**SMCR8 (Guanine nucleotide exchange protein SMCR8), Homo sapiens**

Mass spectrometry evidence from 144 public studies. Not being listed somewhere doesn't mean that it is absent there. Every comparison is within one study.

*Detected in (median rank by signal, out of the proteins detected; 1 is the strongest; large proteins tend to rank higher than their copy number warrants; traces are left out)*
- heart	no. 1300 of 4400 (1 study)
- prefrontal cortex	no. 2200 of 8500 (1 study)
- iPSC-derived cortical neurons	no. 1800 of 4600 (1 study)
- pleura	no. 2000 of 5500 (1 study)
- PANC-1 cells	no. 2900 of 7800 (1 study)
- umbilical vein endothelial cells	no. 2900 of 6500 (1 study)
- temporal cortex	no. 2500 of 4800 (2 studies, 2500 to 2600)
- mature monocyte-derived dendritic cells	no. 2400 of 3800 (1 study)
- macrophages	no. 2400 of 3900 (1 study)
- metastatic pancreatic ductal adenocarcinoma tumor	no. 3400 of 7000 (1 study)
- COR-L24 cells	no. 3700 of 8500 (1 study)
- occipital cortex	no. 2500 of 3800 (1 study)
- D283 Med cells	no. 4000 of 9600 (1 study)
- LS174T cells	no. 3200 of 6000 (1 study)
- hippocampus	no. 2800 of 4100 (1 study)
- iPSC-derived dopaminergic neurons	no. 4200 of 8800 (1 study)
- monocyte-derived macrophages	no. 3400 of 5700 (2 studies)
- NB1 cells	no. 4200 of 8300 (2 studies, 3500 to 4800)
- BT-549 cells	no. 4000 of 7500 (1 study)
- U2OS cells	no. 4100 of 8000 (5 studies, 3600 to 5900)
- LS180 cells	no. 4900 of 11000 (1 study)
- iPSC-derived microglia	no. 3900 of 6700 (2 studies, 3200 to 4600)
- 22Rv1 cells	no. 4200 of 7300 (1 study)
- LNCaP cells	no. 4600 of 8800 (1 study)
- HEK293 cells	no. 4500 of 8400 (8 studies, middle half 4200 to 5400)
- urothelial cells (Homo sapiens with BK polyomavirus)	no. 4300 of 7500 (1 study)
- urothelial cells	no. 4300 of 7500 (1 study)
- white matter	no. 4100 of 6900 (1 study)
- PC-3 cells	no. 4500 of 8300 (2 studies, 4400 to 4700)
- substantia nigra	no. 3600 of 5200 (1 study)
- fibroblasts (Homo sapiens with Human betaherpesvirus 5)	no. 4200 of 6900 (1 study)
- embryoid bodies	no. 4300 of 7200 (1 study)
- SK-MEL-28 cells	no. 5300 of 11000 (1 study)
- brain	no. 4100 of 6300 (1 study)
- SH-SY5Y cells	no. 4600 of 8000 (10 studies, middle half 4000 to 4900)
- MV4-11 cells	no. 4400 of 7400 (3 studies, 3800 to 4500)
- prostate cancer cells	no. 5100 of 9600 (1 study)
- RC-K8 cells	no. 4600 of 7800 (1 study)
- MDA-MB-231 cells	no. 4300 of 6600 (5 studies, 3000 to 5300)
- iPSC-derived neuronal cells	no. 4600 of 7600 (1 study)
- HEK293T cells	no. 4600 of 7700 (10 studies, middle half 4200 to 4900)
- A549 cells	no. 4900 of 8700 (4 studies, 3800 to 6300)
- giant cell tumor of bone cells	no. 4400 of 7000 (1 study)
- NCI-H660 cells	no. 5200 of 9500 (1 study)
- kidney tubular epithelial cells	no. 5100 of 9200 (1 study)
- induced pluripotent stem cells	no. 4800 of 8000 (4 studies, 4200 to 5700)
- MFM223 and MDA-MB-231 cells	no. 4500 of 6900 (1 study)
- Jurkat cells	no. 4700 of 7600 (4 studies, 2900 to 5200)
- HCT116 cells	no. 5000 of 8500 (4 studies, 560 to 6100)
- T-ALL cells	no. 4700 of 7500 (1 study)
- Huh7 cells	no. 5600 of 10000 (2 studies, 4600 to 6500)
- HAP1 cells	no. 4900 of 7900 (2 studies, 3900 to 5800)
- MEL202 R625G-DEG cells	no. 4900 of 7900 (1 study)
- A549 cells (Homo sapiens with Influenza A virus)	no. 5200 of 8800 (2 studies, 4800 to 5600)
- MAST109 cells	no. 5200 of 8700 (1 study)
- MCF-7 cells	no. 4900 of 7400 (2 studies, 4700 to 5000)
- Flp-In T-REx 293 cells	no. 5200 of 8300 (1 study)
- SK-N-BE(2) cells	no. 4900 of 7600 (1 study)
- Mast97 cells	no. 5300 of 8700 (1 study)
- RKO cells	no. 4800 of 7200 (2 studies, 4800 to 4900)
- Ishikawa cells	no. 4700 of 6800 (1 study)
- pancreatic neuroendocrine neoplasm	no. 4800 of 7000 (1 study)
- GSC456 glioblastoma stem cells	no. 4800 of 7000 (1 study)
- iPSC-derived macrophages	no. 5500 of 9100 (1 study)
- iPSC-derived retinal pigment epithelium	no. 5100 of 7600 (1 study)
- K562 cells	no. 5300 of 8300 (2 studies, 5100 to 5600)
- A375 cells	no. 5400 of 8500 (2 studies, 5200 to 5600)
- KCNR cells	no. 5600 of 8700 (1 study)
- induced neurons	no. 5300 of 7600 (3 studies, 3000 to 5300)
- HT-1080 cells	no. 5800 of 8900 (1 study)
- colorectal tumor	no. 6300 of 10000 (1 study)
- MDA-MB-468 cells	no. 6700 of 11000 (1 study)
- iPSC-derived cardiomyocytes	no. 7000 of 11000 (1 study)
- Merkel cell carcinoma xenograft tumor (Homo sapiens with Mus musculus)	no. 7100 of 11000 (1 study)

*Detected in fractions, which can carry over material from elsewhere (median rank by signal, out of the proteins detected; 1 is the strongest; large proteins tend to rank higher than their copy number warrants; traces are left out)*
- HEK293T cells, lysosomes	no. 760 of 2700 (1 study)
- A549 cells, late endosomes (Homo sapiens with Influenza A virus)	no. 2100 of 7200 (1 study)

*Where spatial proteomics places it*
- cytosol	U2OS cells, NCI-H1975 cells, NCI-H2009 cells, SGBS preadipocytes
- cytosol, including cytoskeleton	HCC827 cells, NCI-H322 cells, U251 cells

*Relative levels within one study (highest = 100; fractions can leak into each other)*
- BT-549 cells 100, SK-BR-3 cells 96, HCC70 cells 74, LCC2 cells 72, down to HCC1954 cells 48
- T47D cells 100, BT-20 cells 87, HCC1419 cells 87, MCF7 cells 73, down to HCC38 cells 44
- RPMI-8402 cells 100, MN-60 cells 95, MOLT-13 cells 88, A3 cells 84, down to NALL-1 cells 24
- COR-L24 cells 100, SU.86.86 cells 6, TT cells 5

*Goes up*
- human Calu-3 cells | SARS-CoV-2 infection (24 h) vs mock | 1.3-fold (n=3)
- cultured human cells (FamC set) | Torin plus ATR inhibitor vs Torin alone | 1.4-fold (n=4)
- cultured human cells (FamB set) | Torin plus ATR inhibitor vs Torin alone | 1.3-fold (n=4)
- human HEK293T cells | MG132 vs DMSO in complete medium | 2-fold (n=4)
- human HEK293T cells | MLN4924 vs DMSO in complete medium | 1.8-fold (n=4)
- human HEK293T cells | MG132 vs DMSO in cysteine-free medium | 1.5-fold (n=4)
- H9 human embryonic stem cells differentiating into induced neurons by NGN2 induction | day 6 vs day 0 of neuronal differentiation | 1.3-fold (n=2)
- H9 human embryonic stem cells differentiating into induced neurons by NGN2 induction | day 8 vs day 0 of neuronal differentiation | 1.4-fold (n=2)
- H9 human embryonic stem cells differentiating into induced neurons by NGN2 induction | day 10 vs day 0 of neuronal differentiation | 1.4-fold (n=2)
- H9 human embryonic stem cells differentiating into induced neurons by NGN2 induction | day 12 vs day 0 of neuronal differentiation | 1.4-fold (n=2)
- human H9 embryonic stem cell-derived induced neurons at day 20 of differentiation | ATG12 knockout vs wild type | 1.3-fold (n=4)
- human iPSC-derived cells carrying doxycycline-inducible NGN2, cultured feeder-free | day 14 of neuronal induction vs undifferentiated iPSCs | 1.5-fold (n=3)
- human induced pluripotent stem cells 201B7 vs human dermal fibroblasts HDF1388 in culture | iPSC 201B7 vs parental dermal fibroblasts | 2.7-fold (n=3)
- human Ff-I01 iPSCs differentiated into hepatocyte-like cells in 2D culture | day 7 of differentiation vs day 0 iPSCs | 1.4-fold (n=3)
- human K029A melanoma cells | chronic BRAF-inhibitor resistant vs parental, both DMSO-treated | 4.8-fold (n=3)
- human ReNcell neural stem cells differentiated into neurons | day 3 vs day 0 of neuronal induction, 3D culture | 1.4-fold (n=2)
- human ReNcell neural stem cells differentiated into neurons | day 8 vs day 0 of neuronal induction, 3D culture | 1.5-fold (n=2)
- human ReNcell neural stem cells differentiated into neurons | day 18 vs day 0 of neuronal induction, 3D culture | 1.5-fold (n=2)
- human SH-SY5Y neuroblastoma cells | differentiated vs undifferentiated, wild type | 2.1-fold (n=3)

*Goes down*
- monocyte-derived myeloid cells from healthy human blood donors vs monocytes from healthy human blood donors | M1 macrophages vs monocytes | 2.1-fold (n=3)
- monocyte-derived myeloid cells from healthy human blood donors vs monocytes from healthy human blood donors | M2 macrophages vs monocytes | 2.1-fold (n=3)
- human SH-SY5Y neuroblastoma cells | retinoic acid in 10% FBS for 6 days vs undifferentiated | 1.8-fold (n=3)

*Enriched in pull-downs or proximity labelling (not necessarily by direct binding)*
- GFP-Trap pull-downs from doxycycline-induced human Flp-In T-REx 293 cells | GFP-FIP200 pull-down vs GFP alone, complete medium | 16-fold (n=3)
- GFP-Trap pull-downs from doxycycline-induced human Flp-In T-REx 293 cells | GFP-FIP200 pull-down vs GFP alone, EBSS starvation for 2 h | 10-fold (n=3)
- streptavidin pull-downs of biotinylated proteins from human Flp-In T-REx 293 cells expressing TurboID fusions | TurboID-TMEM192 vs cytosolic TurboID-NES, both after starvation and replenishment | 160-fold (n=3)
- streptavidin pull-downs from human HEK293T (Flp-In T-REx 293) cells with tetracycline-induced expression of the biotin ligase BirA*, grown with biotin | PSMA4-BirA* pull-down vs BirA* alone | 2.5-fold (n=4)
- streptavidin pull-downs from human HEK293T (Flp-In T-REx 293) cells with tetracycline-induced expression of the biotin ligase BirA*, grown with biotin | PSMC2-BirA* pull-down vs BirA* alone | 4.8-fold (n=4)
- streptavidin pull-downs of APEX2-biotinylated proteins from human HEK293T cells | lysosomal APEX2 (LAMP1) vs cytosolic APEX2 (NES) | 11-fold (n=3)
- streptavidin pull-downs of APEX2-biotinylated proteins from human HEK293T cells | late endosome/lysosome APEX2 (LAMTOR1) vs cytosolic APEX2 (NES) | 3.8-fold (n=3)
- streptavidin pull-downs from ER membrane fractions of human HEK293T cells treated with oleic acid | TurboID-TMEM120A vs TurboID-NES | 5.3-fold (n=3)
- streptavidin pull-downs of biotinylated proteins from human Jurkat T cells | Kv1.3-TurboID fusion pull-down vs non-TurboID control pull-down | quantified only in Kv1.3-TurboID (n=3)
- primary high-grade serous ovarian cancer cells derived from patient ascites and cultured ex vivo | 3D spheres enriched for cancer stem cells vs adherent 2D culture | 3.8-fold (n=10)

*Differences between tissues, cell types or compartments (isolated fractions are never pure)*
- Homo sapiens A549 cells | late vs early endosomes, infected without amphotericin B | 4-fold higher (n=3)
- Homo sapiens CD4+ T cells | nucleus vs cytosol, resting cells | 2-fold lower (n=3)
- Homo sapiens CD4+ T cells | membrane/organelle fraction vs cytosol, resting cells | 1.4-fold lower (n=3)
- Homo sapiens | HT-29 cells vs iPSCs | 2.1-fold lower (n=3)
- Homo sapiens | RKO cells vs iPSCs | 1.9-fold lower (n=3)

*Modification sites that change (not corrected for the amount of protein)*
- S400 phosphorylation (Q8TEV9): human PANC-1 pancreatic carcinoma cells | vvDD-IL2 vaccinia virus infection vs mock | 1.5-fold lower (n=4)
- S417 phosphorylation (Q8TEV9): human HaCaT cells | 10% serum (10 min) vs untreated | 3.5-fold higher (n=4)
- S417 phosphorylation (Q8TEV9): human Jurkat T cells | activation for 6 h vs unstimulated | 2.1-fold lower (n=3)
- S417 phosphorylation (Q8TEV9): human MIA PaCa-2 cells | 10% serum (10 min) vs untreated | 2-fold higher (n=4)
- S417 phosphorylation (Q8TEV9): human PANC-1 pancreatic carcinoma cells | vvDD-IL2 vaccinia virus infection vs mock | 1.5-fold lower (n=4)
- S417 phosphorylation (Q8TEV9): human SH-SY5Y neuroblastoma cells, serum-starved for 4 h | insulin (10 nM, 15 min) vs unstimulated | 2.6-fold higher (n=5)
- S417 phosphorylation (Q8TEV9): human skin-derived mast cells cultured from skin | SCF (8 min) vs untreated | 2.1-fold higher (n=3)
- S417 phosphorylation (Q8TEV9): human skin-derived mast cells cultured from skin | SCF (30 min) vs untreated | 2.8-fold higher (n=3)
- S417 phosphorylation (Q8TEV9): human skin-derived mast cells cultured from foreskin tissue | SCF (8 min) vs untreated | 2.1-fold higher (n=3)
- S417 phosphorylation (Q8TEV9): human skin-derived mast cells cultured from foreskin tissue | SCF (30 min) vs untreated | 2.8-fold higher (n=3)
- S417 phosphorylation (Q8TEV9): human pluripotent stem cells differentiating into cerebral organoids | 4 days vs 0 min of differentiation | 1.3-fold lower (n=4)
- S487 phosphorylation (Q8TEV9): human RPE1 epithelial cells | DYRK1B-SFB overexpression (doxycycline, 36 h) vs DYRK1B control line | 1.6-fold lower (n=2)
- S489 phosphorylation (Q8TEV9): human HEK293 cells | 14H SGK inhibitor vs DMSO, both with IGF1 | 1.7-fold lower (n=3)
- S489 phosphorylation (Q8TEV9): human ML-1 cells | 10% serum (10 min) vs untreated | 4.4-fold higher (n=4)
- S492 phosphorylation (Q8TEV9): human DLD-1 cells | 10% serum (10 min) vs untreated | 14-fold lower (n=4)
- S492 phosphorylation (Q8TEV9): human RPE-1 retinal pigment epithelial cells | DYRK1A(WT)-SFB overexpression vs parental | 2.1-fold lower (n=4)
- S498 phosphorylation (Q8TEV9): human 59M ovarian cancer cells | CT45 siRNA vs control siRNA, carboplatin | 1.7-fold higher (n=4)
- S498 phosphorylation (Q8TEV9): washed blood platelets from healthy adult volunteers | CRP-XL (10 µg/ml, 5 min) vs resting | 1.6-fold lower (n=5)
- S498 phosphorylation (Q8TEV9): human HaCaT cells | 10% serum (10 min) vs untreated | 2.6-fold lower (n=4)
- S498 phosphorylation (Q8TEV9): human HEK293 cells | 14H SGK inhibitor vs DMSO, both with IGF1 | 1.4-fold lower (n=3)
- S498 phosphorylation (Q8TEV9): human ML-1 cells | 10% serum (10 min) vs untreated | 1.7-fold lower (n=4)
- S498 phosphorylation (Q8TEV9): human OVCAR5 ovarian cancer cells | cisplatin for 24 h vs untreated, V5-CT45 cells | 1.8-fold higher (n=4)
- S606 phosphorylation (Q8TEV9): human ML-1 cells | 10% serum (10 min) vs untreated | 16-fold lower (n=4)
- S614 phosphorylation (Q8TEV9): human cardiac myocytes (HCM) in culture | 10% serum (10 min) vs untreated | 2.8-fold higher (n=4)